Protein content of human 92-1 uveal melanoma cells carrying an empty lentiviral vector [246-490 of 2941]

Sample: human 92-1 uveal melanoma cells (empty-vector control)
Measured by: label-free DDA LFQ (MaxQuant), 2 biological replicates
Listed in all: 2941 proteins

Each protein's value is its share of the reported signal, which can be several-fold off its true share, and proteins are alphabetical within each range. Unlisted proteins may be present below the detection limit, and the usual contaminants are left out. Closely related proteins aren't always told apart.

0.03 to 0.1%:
ABCE1 (ATP-binding cassette sub-family E member 1) [P61221]; ABCF1 (ATP-binding cassette sub-family F member 1) [Q8NE71]; ACAA2 (3-ketoacyl-CoA thiolase, mitochondrial) [P42765]; ACACA (Acetyl-CoA carboxylase 1) [Q13085]; ACOT2 [A0A087X0W7]; ACSL1 (Long-chain-fatty-acid--CoA ligase 1) [P33121]; ACTB (Actin, cytoplasmic 1) [P60709]; ACTC1/ACTG2/ACTA1/… (Actin, alpha cardiac muscle 1) [P68032]; ACTR2 (Actin-related protein 2) [P61160]; ACTR3 (Actin-related protein 3) [P61158]; ADAR (Double-stranded RNA-specific adenosine deaminase) [P55265]; ADSS2 (Adenylosuccinate synthetase isozyme 2) [P30520]; AFG3L2 (Mitochondrial inner membrane m-AAA protease component AFG3L2) [Q9Y4W6]; AIFM1 (Apoptosis-inducing factor 1, mitochondrial) [O95831]; AK2 (Adenylate kinase 2, mitochondrial) [P54819]; AKR1B1 (Aldo-keto reductase family 1 member B1) [P15121]; ALDH18A1 (Delta-1-pyrroline-5-carboxylate synthase) [P54886]; ALDH9A1 (4-trimethylaminobutyraldehyde dehydrogenase) [P49189]; ANP32A (Acidic leucine-rich nuclear phosphoprotein 32 family member A) [P39687]; ANP32B (Acidic leucine-rich nuclear phosphoprotein 32 family member B) [Q92688]; ANXA11 (Annexin A11) [P50995]; ANXA4 (Annexin A4) [P09525].
AP2B1 (AP-2 complex subunit beta) [P63010]; ARHGDIA (Rho GDP-dissociation inhibitor 1) [P52565]; ASAH1 (Acid ceramidase) [Q13510]; ATP1B3 (Sodium/potassium-transporting ATPase subunit beta-3) [P54709]; ATP5F1C (ATP synthase F(1) complex subunit gamma, mitochondrial) [P36542]; ATP5PO (ATP synthase peripheral stalk subunit OSCP, mitochondrial) [P48047]; ATP6V1C1 (V-type proton ATPase subunit C 1) [P21283]; CACYBP (Calcyclin-binding protein) [Q9HB71]; CAP1 (Adenylyl cyclase-associated protein 1) [Q01518]; CDC37 (Hsp90 co-chaperone Cdc37) [Q16543]; CDK1 (Cyclin-dependent kinase 1) [P06493]; CKAP4 (Cytoskeleton-associated protein 4) [Q07065]; CKMT1A (Creatine kinase U-type, mitochondrial) [P12532]; CNDP2 (Cytosolic non-specific dipeptidase) [Q96KP4]; COPA (Coatomer subunit alpha) [P53621]; COPB1 (Coatomer subunit beta) [P53618]; COPG1 (Coatomer subunit gamma-1) [Q9Y678]; CORO1B (Coronin-1B) [Q9BR76]; CORO1C (Coronin-1C) [Q9ULV4]; CPNE3 (Copine-3) [O75131]; CTSD (Cathepsin D) [P07339]; CTTN (Src substrate cortactin) [Q14247].
CYB5R3 (NADH-cytochrome b5 reductase 3) [P00387]; DARS1 (Aspartate--tRNA ligase, cytoplasmic) [P14868]; DDB1 (DNA damage-binding protein 1) [Q16531]; DDOST (Dolichyl-diphosphooligosaccharide--protein glycosyltransferase 48 kDa subunit) [P39656]; DDX1 (ATP-dependent RNA helicase DDX1) [Q92499]; DDX17 (Probable ATP-dependent RNA helicase DDX17) [Q92841]; DDX21 (Nucleolar RNA helicase 2) [Q9NR30]; DDX46 (Probable ATP-dependent RNA helicase DDX46) [A0A0C4DG89]; DDX5 (Probable ATP-dependent RNA helicase DDX5) [P17844]; DECR1 (2,4-dienoyl-CoA reductase [(3E)-enoyl-CoA-producing], mitochondrial) [Q16698]; DEK (Protein DEK) [P35659]; DLD (Dihydrolipoyl dehydrogenase, mitochondrial) [P09622]; DLST (Dihydrolipoyllysine-residue succinyltransferase component of 2-oxoglutarate dehydrogenase complex, mitochondrial) [P36957]; DNAJA1 (DnaJ homolog subfamily A member 1) [P31689]; EFTUD2 (116 kDa U5 small nuclear ribonucleoprotein component) [Q15029]; EIF2S1 (Eukaryotic translation initiation factor 2 subunit 1) [P05198]; EIF3B (Eukaryotic translation initiation factor 3 subunit B) [P55884]; EIF3D (Eukaryotic translation initiation factor 3 subunit D) [O15371]; EIF3I (Eukaryotic translation initiation factor 3 subunit I) [Q13347]; EIF3L (Eukaryotic translation initiation factor 3 subunit L) [Q9Y262]; EIF4A3 (Eukaryotic initiation factor 4A-III) [P38919]; EIF5A/EIF5AL1/EIF5A2 (Eukaryotic translation initiation factor 5A-1) [P63241].
EIF5B (Eukaryotic translation initiation factor 5B) [O60841]; EPB41L3 (Erythrocyte membrane protein band 4.1 like 3) [A8K968]; ERP29 (Endoplasmic reticulum resident protein 29) [P30040]; EZR (Ezrin) [P15311]; FEN1 (Flap endonuclease 1) [P39748]; FH (Fumarate hydratase, mitochondrial) [P07954]; FKBP3 (Peptidyl-prolyl cis-trans isomerase FKBP3) [Q00688]; FLNB (Filamin-B) [O75369]; G3BP1 (Ras GTPase-activating protein-binding protein 1) [Q13283]; GLO1 (Lactoylglutathione lyase) [Q04760]; GMPS (GMP synthase [glutamine-hydrolyzing]) [P49915]; GNB1 (Guanine nucleotide-binding protein G(I)/G(S)/G(T) subunit beta-1) [P62873]; GNS (N-acetylglucosamine-6-sulfatase) [P15586]; GOT1 (Aspartate aminotransferase, cytoplasmic) [P17174]; GRHPR (Glyoxylate reductase/hydroxypyruvate reductase) [Q9UBQ7]; GSN (Gelsolin) [P06396]; GSPT1 (Eukaryotic peptide chain release factor GTP-binding subunit ERF3A) [P15170]; GSR (Glutathione reductase, mitochondrial) [P00390]; GSTO1 (Glutathione S-transferase omega-1) [P78417]; H1-4 (Histone H1.4) [P10412]; HDLBP (Vigilin) [Q00341]; HINT1 (Adenosine 5'-monophosphoramidase HINT1) [P49773].
HLA-A (HLA class I histocompatibility antigen, A alpha chain) [P04439]; HMGB2 (High mobility group protein B2) [P26583]; HNRNPA3 (Heterogeneous nuclear ribonucleoprotein A3) [P51991]; HNRNPAB (Heterogeneous nuclear ribonucleoprotein A/B) [D6R9P3]; HNRNPF (Heterogeneous nuclear ribonucleoprotein F) [P52597]; HNRNPH1 (Heterogeneous nuclear ribonucleoprotein H) [P31943]; HNRNPUL1 (Heterogeneous nuclear ribonucleoprotein U-like protein 1) [Q9BUJ2]; HSD17B4 (Peroxisomal multifunctional enzyme type 2) [P51659]; HSPA4L (Heat shock 70 kDa protein 4L) [O95757]; HUWE1 (E3 ubiquitin-protein ligase HUWE1) [Q7Z6Z7]; HYOU1 (Hypoxia up-regulated protein 1) [Q9Y4L1]; IARS2 (Isoleucine--tRNA ligase, mitochondrial) [Q9NSE4]; IDH3G (Isocitrate dehydrogenase [NAD] subunit gamma, mitochondrial) [P51553]; IGF2BP1 (Insulin-like growth factor 2 mRNA-binding protein 1) [Q9NZI8]; IGF2R (Cation-independent mannose-6-phosphate receptor) [P11717]; IPO7 (Importin-7) [O95373]; ITGB1 (Integrin beta-1) [P05556]; KARS1 (Lysine--tRNA ligase) [Q15046]; KHDRBS1 (KH domain-containing, RNA-binding, signal transduction-associated protein 1) [Q07666]; KIF5B (Kinesin-1 heavy chain) [P33176]; KPNA2 (Importin subunit alpha-1) [P52292]; LAP3 (Cytosol aminopeptidase) [P28838].
LGALS3 (Galectin-3) [P17931]; LMNB2 (Lamin-B2) [Q03252]; LTA4H (Leukotriene A-4 hydrolase) [P09960]; MAPK1 (Mitogen-activated protein kinase 1) [P28482]; MAPRE1 (Microtubule-associated protein RP/EB family member 1) [Q15691]; MARS1 (Methionine--tRNA ligase, cytoplasmic) [P56192]; MAT2B (Methionine adenosyltransferase 2 subunit beta) [Q9NZL9]; MATR3 (Matrin-3) [P43243]; MCM2 (DNA replication licensing factor MCM2) [P49736]; MCM5 (DNA replication licensing factor MCM5) [P33992]; MCM6 (DNA replication licensing factor MCM6) [Q14566]; MSH6 (DNA mismatch repair protein Msh6) [P52701]; MTA2 (Metastasis-associated protein MTA2) [O94776]; MYBBP1A (Myb-binding protein 1A) [Q9BQG0]; MYH14 (Myosin-14) [Q7Z406]; NAA15 (N-alpha-acetyltransferase 15, NatA auxiliary subunit) [Q9BXJ9]; NAP1L1 (Nucleosome assembly protein 1-like 1) [P55209]; NAP1L4 (Nucleosome assembly protein 1-like 4) [Q99733]; NASP (Nuclear autoantigenic sperm protein) [P49321]; NDUFS1 (NADH-ubiquinone oxidoreductase 75 kDa subunit, mitochondrial) [P28331]; NOP56 (Nucleolar protein 56) [O00567]; NOP58 (Nucleolar protein 58) [Q9Y2X3].
NUDC (Nuclear migration protein nudC) [Q9Y266]; OAT (Ornithine aminotransferase, mitochondrial) [P04181]; OGDH (2-oxoglutarate dehydrogenase complex component E1) [Q02218]; OPA1 (Dynamin-like GTPase OPA1, mitochondrial) [E5KLJ9]; PARK7 (Parkinson disease protein 7) [Q99497]; PCBP2 (Poly(rC)-binding protein 2) [Q15366]; PCK2 (Phosphoenolpyruvate carboxykinase [GTP], mitochondrial) [Q16822]; PCNA (Proliferating cell nuclear antigen) [P12004]; PEBP1 (Phosphatidylethanolamine-binding protein 1) [P30086]; PFKM (ATP-dependent 6-phosphofructokinase, muscle type) [P08237]; PFKP (ATP-dependent 6-phosphofructokinase, platelet type) [Q01813]; PLOD3 (Multifunctional procollagen lysine hydroxylase and glycosyltransferase LH3) [O60568]; PPA1 (Inorganic pyrophosphatase) [Q15181]; PPM1G (Protein phosphatase 1G) [O15355]; PPP1CA (Serine/threonine-protein phosphatase PP1-alpha catalytic subunit) [P62136]; PRDX2 (Peroxiredoxin-2) [P32119]; PRDX3 (Thioredoxin-dependent peroxide reductase, mitochondrial) [P30048]; PRDX5 (Peroxiredoxin-5, mitochondrial) [P30044]; PRDX6 (Peroxiredoxin-6) [P30041]; PRKAR1A (cAMP-dependent protein kinase type I-alpha regulatory subunit) [P10644]; PRPF19 (Pre-mRNA-processing factor 19) [Q9UMS4]; PRPF8 (Pre-mRNA-processing-splicing factor 8) [Q6P2Q9].
PSMA7 (Proteasome subunit alpha type-7) [O14818]; PSMC2 (26S proteasome regulatory subunit 7) [P35998]; PSMC3 (26S proteasome regulatory subunit 6A) [P17980]; PSMC4 (26S proteasome regulatory subunit 6B) [P43686]; PSMC5 (26S proteasome regulatory subunit 8) [P62195]; PSMC6 (26S proteasome regulatory subunit 10B) [P62333]; PSMD1 (26S proteasome non-ATPase regulatory subunit 1) [Q99460]; PSMD11 (26S proteasome non-ATPase regulatory subunit 11) [O00231]; PSMD12 (26S proteasome non-ATPase regulatory subunit 12) [O00232]; PSMD3 (26S proteasome non-ATPase regulatory subunit 3) [O43242]; PYCR1 (Pyrroline-5-carboxylate reductase 1, mitochondrial) [P32322]; QARS1 (Glutamine--tRNA ligase) [P47897]; RAB38 (Ras-related protein Rab-38) [P57729]; RAB7A (Ras-related protein Rab-7a) [P51149]; RAP1B/RAP1BL (Ras-related protein Rap-1b) [P61224]; RBBP4 (Histone-binding protein RBBP4) [Q09028]; RBBP7 (Histone-binding protein RBBP7) [Q16576]; RBM39 (RNA-binding protein 39) [Q14498]; RHOA (Transforming protein RhoA) [P61586]; RNH1 (Ribonuclease inhibitor) [P13489]; RNPEP (Aminopeptidase B) [Q9H4A4]; RO60 (RNA-binding protein RO60) [P10155].
RPL11 (Large ribosomal subunit protein uL5) [P62913]; RPL13 (Large ribosomal subunit protein eL13) [P26373]; RPL18 (Large ribosomal subunit protein eL18) [Q07020]; RPL30 (Large ribosomal subunit protein eL30) [P62888]; RPL6 (Large ribosomal subunit protein eL6) [Q02878]; RPL9 (Large ribosomal subunit protein uL6) [P32969]; RPLP0/RPLP0P6 (Large ribosomal subunit protein uL10) [P05388]; RPN2 (Dolichyl-diphosphooligosaccharide--protein glycosyltransferase subunit 2) [P04844]; RPS11 (Small ribosomal subunit protein uS17) [P62280]; RPS12 (Small ribosomal subunit protein eS12) [P25398]; RPS14 (Small ribosomal subunit protein uS11) [P62263]; RPS16 (Small ribosomal subunit protein uS9) [P62249]; RPS18 (Small ribosomal subunit protein uS13) [P62269]; RPS19 (Small ribosomal subunit protein eS19) [P39019]; RPS2 (Small ribosomal subunit protein uS5) [P15880]; RPS20 (Small ribosomal subunit protein uS10) [P60866]; RPS4X (Small ribosomal subunit protein eS4, X isoform) [P62701]; RPS6 (Small ribosomal subunit protein eS6) [P62753]; RPS6KA3 (Ribosomal protein S6 kinase alpha-3) [P51812]; RPS7 (Small ribosomal subunit protein eS7) [P62081]; RPS8 (Small ribosomal subunit protein eS8) [P62241]; RTCB (RNA-splicing ligase RtcB homolog) [Q9Y3I0].
RUVBL1 (RuvB-like 1) [Q9Y265]; SDCBP (Syntenin-1) [O00560]; SDHA (Succinate dehydrogenase [ubiquinone] flavoprotein subunit, mitochondrial) [P31040]; SEPTIN2 (Septin-2) [Q15019]; SEPTIN7 (Septin-7) [Q16181]; SEPTIN9 (Septin-9) [Q9UHD8]; SF1 (Splicing factor 1) [Q15637]; SF3B1 (Splicing factor 3B subunit 1) [O75533]; SF3B2 (Splicing factor 3B subunit 2) [Q13435]; SLC25A3 (Solute carrier family 25 member 3) [Q00325]; SMC1A (Structural maintenance of chromosomes protein 1A) [Q14683]; SMC2 (Structural maintenance of chromosomes protein 2) [O95347]; SMC3 (Structural maintenance of chromosomes protein 3) [Q9UQE7]; SMC4 (Structural maintenance of chromosomes protein 4) [Q9NTJ3]; SMS (Spermine synthase) [P52788]; SOD1 (Superoxide dismutase [Cu-Zn]) [P00441]; SRRT (Serrate RNA effector molecule homolog) [Q9BXP5]; SRSF3 (Serine/arginine-rich splicing factor 3) [P84103]; SRSF6 (Serine/arginine-rich splicing factor 6) [Q13247]; SSRP1 (FACT complex subunit SSRP1) [Q08945]; STRAP (Serine-threonine kinase receptor-associated protein) [Q9Y3F4]; STX7 (Syntaxin-7) [O15400].
SUPT16H (FACT complex subunit SPT16) [Q9Y5B9]; TMPO (Lamina-associated polypeptide 2, isoform alpha) [P42166]; TOMM70 (Mitochondrial import receptor subunit TOM70) [O94826]; TOP1 (DNA topoisomerase 1) [P11387]; TPP2 (Tripeptidyl-peptidase 2) [P29144]; TTLL12 (Tubulin--tyrosine ligase-like protein 12) [Q14166]; TUBB8 (Tubulin beta-8 chain) [Q3ZCM7]; UAP1L1 (UDP-N-acetylhexosamine pyrophosphorylase-like protein 1) [Q3KQV9]; UBA2 (SUMO-activating enzyme subunit 2) [Q9UBT2]; UBTF (Nucleolar transcription factor 1) [P17480]; UGGT1 (UDP-glucose:glycoprotein glucosyltransferase 1) [Q9NYU2]; UPF1 (Regulator of nonsense transcripts 1) [Q92900]; USO1 (General vesicular transport factor p115) [O60763]; USP14 (Ubiquitin carboxyl-terminal hydrolase 14) [P54578]; USP5 (Ubiquitin carboxyl-terminal hydrolase 5) [P45974]; VDAC3 (Non-selective voltage-gated ion channel VDAC3) [Q9Y277]; WDR1 (WD repeat-containing protein 1) [O75083]; XPO1 (Exportin-1) [O14980]; XPO5 (Exportin-5) [Q9HAV4]; XPO7 (Exportin-7) [Q9UIA9]; XRN2 (5'-3' exoribonuclease 2) [Q9H0D6]; YARS1 (Tyrosine--tRNA ligase, cytoplasmic) [P54577].
YBX1 (Y-box-binding protein 1) [P67809]; YWHAG (14-3-3 protein gamma) [P61981]; YWHAQ (14-3-3 protein theta) [P27348].